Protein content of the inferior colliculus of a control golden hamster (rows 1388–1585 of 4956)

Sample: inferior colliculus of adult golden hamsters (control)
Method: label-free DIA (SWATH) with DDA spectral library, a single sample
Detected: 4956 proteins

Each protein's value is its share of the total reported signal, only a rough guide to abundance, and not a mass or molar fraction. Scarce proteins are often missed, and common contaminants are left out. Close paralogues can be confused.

A0A3Q0DFF9; 38 ppm
A0A3Q0D7K0; 38 ppm
Cacnb4 (Voltage-dependent L-type calcium channel subunit beta-4); 38 ppm
Ppa2 (inorganic diphosphatase); 38 ppm
A0A1U7QEV0; 38 ppm
CUNH11orf68 (UPF0696 protein C11orf68 homolog); 37 ppm
Ap3m2 (AP-3 complex subunit mu-2); 37 ppm
Opcml (Opioid-binding protein/cell adhesion molecule isoform X4); 37 ppm
Bag6 (Large proline-rich protein BAG6); 37 ppm
Kcnj10 (ATP-sensitive inward rectifier potassium channel 10 isoform X2); 37 ppm
Vcpip1 (Deubiquitinating protein VCPIP1); 37 ppm
Erp29 (Endoplasmic reticulum resident protein 29); 37 ppm
A0A3Q0CY28; 37 ppm
Rab5c (small monomeric GTPase); 37 ppm
A0A3Q0CMK9; 37 ppm
Plaa (Phospholipase A-2-activating protein); 37 ppm
Iqsec1 (IQ motif and SEC7 domain-containing protein 1 isoform X8); 37 ppm
LOC101826700 (Alanyl-tRNA editing protein Aarsd1); 37 ppm
LOC101826471 (ATP-dependent Clp protease proteolytic subunit); 37 ppm
Fetub (Fetuin-B isoform X1); 37 ppm
Kcnc3 (Potassium voltage-gated channel subfamily C member 3 isoform X2); 37 ppm
Slc25a46 (Mitochondrial outer membrane protein SLC25A46); 37 ppm
Mlycd (Malonyl-CoA decarboxylase, mitochondrial); 37 ppm
A0A1U7RJ95; 37 ppm
Snrnp200 (U5 small nuclear ribonucleoprotein 200 kDa helicase); 36 ppm
Pde2a (Phosphodiesterase); 36 ppm
Ttr (Transthyretin); 36 ppm
A0A3Q0CM71; 36 ppm
Ppp1ca (Serine/threonine-protein phosphatase); 36 ppm
A0A3Q0D8S4; 36 ppm
Tmem65 (Transmembrane protein 65 isoform X2); 36 ppm
Vps39 (Vam6/Vps39-like protein isoform X2); 36 ppm
Gda (Guanine deaminase); 36 ppm
Cmas (N-acylneuraminate cytidylyltransferase); 36 ppm
A0A3Q0CWJ5; 36 ppm
Dag1 (Dystroglycan 1); 36 ppm
A0A3Q0D6Z1; 36 ppm
Ppfia2 (Liprin-alpha-2 isoform X12); 36 ppm
Ctps1 (CTP synthase); 36 ppm
Diras2 (GTP-binding protein Di-Ras2); 36 ppm
A0A3Q0DHS5; 36 ppm
LOC101838061 (Protein NipSnap homolog 3B); 36 ppm
Mtfp1 (Mitochondrial fission process protein 1); 36 ppm
Arhgap35 (Rho GTPase-activating protein 35); 35 ppm
A0A1U7QQ57; 35 ppm
A0A3Q0CGR9; 35 ppm
Eps15 (Epidermal growth factor receptor substrate 15 isoform X4); 35 ppm
Lmnb2 (Lamin-B2); 35 ppm
Kyat1 (Kynurenine--oxoglutarate transaminase 1); 35 ppm
Puf60 (Poly(U)-binding-splicing factor PUF60); 35 ppm
TMED10 (Transmembrane emp24 domain-containing protein 10); 35 ppm
Rps26 (40S ribosomal protein S26); 35 ppm
Atg3 (Ubiquitin-like-conjugating enzyme ATG3); 35 ppm
A0A3Q0CD19; 35 ppm
A0A3Q0CYW3; 35 ppm
Sdhd (Succinate dehydrogenase [ubiquinone] cytochrome b small subunit); 35 ppm
Hgs (Hepatocyte growth factor-regulated tyrosine kinase substrate); 35 ppm
Lama2 (Laminin subunit alpha-2); 35 ppm
Akt3 (non-specific serine/threonine protein kinase); 35 ppm
A0A1U7QRM3; 35 ppm
Rmdn1 (Regulator of microtubule dynamics protein 1); 35 ppm
A0A3Q0CQJ3; 35 ppm
Homer1 (Homer protein homolog 1); 35 ppm
Twf2 (Twinfilin-2); 35 ppm
Ptges2 (Prostaglandin E synthase 2); 35 ppm
Tmx3 (protein disulfide-isomerase); 35 ppm
Srgap3 (SLIT-ROBO Rho GTPase-activating protein 3 isoform X3); 35 ppm
A0A3Q0D302; 35 ppm
A0A3Q0D7H7; 35 ppm
A0A3Q0CE42; 34 ppm
Slc7a10 (Asc-type amino acid transporter 1 isoform X1); 34 ppm
Pitpnb (Phosphatidylinositol transfer protein beta isoform); 34 ppm
Plpp3 (Phospholipid phosphatase 3); 34 ppm
A0A3Q0CT70; 34 ppm
Hdgfl3 (Hepatoma-derived growth factor-related protein 3 isoform X2); 34 ppm
Rpl21 (Large ribosomal subunit protein eL21); 34 ppm
A0A3Q0D958; 34 ppm
Ubr4 (E3 ubiquitin-protein ligase UBR4 isoform X8); 34 ppm
STAT1 alpha (Signal transducer and activator of transcription); 34 ppm
Q08283 (Fibrinogen A-alpha-chain); 34 ppm
Kctd8 (BTB/POZ domain-containing protein KCTD8); 34 ppm
LOC101835890 (Nodal modulator 1); 34 ppm
Abce1 (ATP-binding cassette sub-family E member 1); 34 ppm
Gria3 (Glutamate receptor); 34 ppm
Sdhaf2 (Succinate dehydrogenase assembly factor 2, mitochondrial); 34 ppm
Hdac11 (Histone deacetylase 11); 34 ppm
A0A1U8CU98; 34 ppm
Fsd1 (Fibronectin type III and SPRY domain-containing protein 1); 34 ppm
A0A3Q0CN72; 34 ppm
Hdhd2 (Haloacid dehalogenase-like hydrolase domain-containing protein 2); 34 ppm
Hsd17b8 ((3R)-3-hydroxyacyl-CoA dehydrogenase); 33 ppm
A0A3Q0DCA0; 33 ppm
Me3 (Malic enzyme); 33 ppm
Gps1 (COP9 signalosome complex subunit 1); 33 ppm
Ide (Insulin-degrading enzyme); 33 ppm
Sbf1 (LOW QUALITY PROTEIN: myotubularin-related protein 5); 33 ppm
Ilk (Scaffold protein ILK); 33 ppm
A0A3Q0DEZ3; 33 ppm
A0A3Q0D829; 33 ppm
Smap2 (Stromal membrane-associated protein 2 isoform X1); 33 ppm
A0A3Q0CQ73; 33 ppm
A0A3Q0CYZ2; 33 ppm
Diras1 (GTP-binding protein Di-Ras1); 33 ppm
LOC101835797 (Aflatoxin B1 aldehyde reductase member 2 isoform X1); 33 ppm
A0A3Q0DCP2; 33 ppm
HSD11B1 (11-beta-hydroxysteroid dehydrogenase 1); 33 ppm
Yes1 (Tyrosine-protein kinase); 33 ppm
A0A3Q0CD38; 33 ppm
Sh3gl1 (Endophilin-A2); 33 ppm
Erp44 (Endoplasmic reticulum resident protein 44); 33 ppm
Hebp1 (Heme-binding protein 1); 33 ppm
Chp1 (Calcineurin B homologous protein 1); 33 ppm
A0A1U8CGN5; 33 ppm
Epm2aip1 (EPM2A-interacting protein 1); 33 ppm
Isoc1 (Isochorismatase domain-containing protein 1); 33 ppm
A0A1U8C7F9; 33 ppm
A0A1U7R524; 33 ppm
Trim3 (Tripartite motif-containing protein 3); 33 ppm
PA2G4 (Proliferation-associated protein 2G4); 32 ppm
Hip1r (Huntingtin-interacting protein 1-related protein); 32 ppm
Usp9x (ubiquitinyl hydrolase 1); 32 ppm
A0A3Q0D5V3; 32 ppm
Pnma8b (Paraneoplastic antigen-like protein 8B); 32 ppm
A0A3Q0CZI1; 32 ppm
Nme7 (Nucleoside diphosphate kinase homolog 7); 32 ppm
Rab21 (Ras-related protein Rab-21); 32 ppm
A0A3Q0CJH2; 32 ppm
Mrpl12 (Large ribosomal subunit protein bL12m); 32 ppm
Acox1 (Acyl-coenzyme A oxidase); 32 ppm
A0A3Q0DFL2; 32 ppm
Nlgn3 (Neuroligin-3 isoform X2); 32 ppm
Tomm6 (Mitochondrial import receptor subunit TOM6 homolog); 32 ppm
A0A3Q0CNL4; 32 ppm
Gclc (Glutamate--cysteine ligase); 32 ppm
Pfdn6 (Prefoldin subunit 6); 32 ppm
Scp2 (Sterol carrier protein 2); 32 ppm
Plcxd3 (PI-PLC X domain-containing protein 3); 32 ppm
Arrb1 (Beta-arrestin-1); 32 ppm
Srsf1 (Serine/arginine-rich splicing factor 1); 32 ppm
Rpl26 (60S ribosomal protein L26); 32 ppm
Vps11 (Vacuolar protein sorting-associated protein 11 homolog); 32 ppm
Acsm5 (medium-chain acyl-CoA ligase); 32 ppm
A0A1U8CBH5; 32 ppm
Agpat5 (1-acyl-sn-glycerol-3-phosphate acyltransferase epsilon isoform X2); 32 ppm
Gucy1a2 (Guanylate cyclase soluble subunit alpha-2); 32 ppm
Nagk (N-acetyl-D-glucosamine kinase); 32 ppm
A0A3Q0CP70; 32 ppm
Synpr (Synaptoporin); 31 ppm
Srsf5 (Serine/arginine-rich splicing factor 5); 31 ppm
A0A3Q0D5C6; 31 ppm
Mtfr1l (Mitochondrial fission regulator); 31 ppm
Psma2 (Proteasome subunit alpha type); 31 ppm
Rab4b (Ras-related protein Rab-4); 31 ppm
A0A3Q0D3Y2; 31 ppm
Fyn (Tyrosine-protein kinase); 31 ppm
Ilf3 (Interleukin enhancer-binding factor 3 isoform X5); 31 ppm
Sec13 (Protein SEC13 homolog); 31 ppm
A0A3Q0CQK6; 31 ppm
Nap1l1 (Nucleosome assembly protein 1-like 1 isoform X2); 31 ppm
A0A1U7QP08; 31 ppm
Sms (Spermine synthase); 31 ppm
Map2k4 (mitogen-activated protein kinase kinase); 31 ppm
LOC101833754 (Adipocyte plasma membrane-associated protein); 31 ppm
A0A1U7R5E3; 31 ppm
Pacs1 (Phosphofurin acidic cluster sorting protein 1 isoform X2); 31 ppm
Pde6d (Retinal rod rhodopsin-sensitive cGMP 3',5'-cyclic phosphodiesterase subunit delta); 31 ppm
CUNH14orf159 (D-glutamate cyclase, mitochondrial); 31 ppm
A0A3Q0CFL5; 31 ppm
LOC101843100 (Glutathione S-transferase omega); 30 ppm
A0A3Q0DA98; 30 ppm
Tnpo1 (Transportin-1); 30 ppm
Prkcsh (Glucosidase 2 subunit beta); 30 ppm
Gfm1 (Elongation factor G, mitochondrial); 30 ppm
A0A3Q0CGH9; 30 ppm
Pkp4 (Plakophilin-4 isoform X4); 30 ppm
A0A1U7R588; 30 ppm
Eif3e (Eukaryotic translation initiation factor 3 subunit E); 30 ppm
Kif1a (plus-end-directed kinesin ATPase); 30 ppm
A0A1U7QYR3; 30 ppm
Rcn2 (Reticulocalbin-2); 30 ppm
A0A3Q0CK73; 30 ppm
A0A3Q0D5Z4; 30 ppm
Gpd1l (Glycerol-3-phosphate dehydrogenase [NAD(+)]); 30 ppm
A0A1U8BUU2; 30 ppm
A0A3Q0CLQ3; 30 ppm
A0A3Q0DBT4; 30 ppm
A0A1U8CAR3; 30 ppm
A0A3Q0CHX2; 30 ppm
Appl1 (DCC-interacting protein 13-alpha isoform X2); 30 ppm
Pepd (Xaa-Pro dipeptidase); 30 ppm
Nae1 (NEDD8-activating enzyme E1 regulatory subunit); 29 ppm
A0A3Q0CY31; 29 ppm
Scn3a (Sodium channel protein); 29 ppm
A0A3Q0DA58; 29 ppm
Slc25a1 (Tricarboxylate transport protein, mitochondrial); 29 ppm
A0A3Q0CYM9; 29 ppm
A0A3Q0CS02; 29 ppm
CYP2D28A (Cytochrome P450 2D28); 29 ppm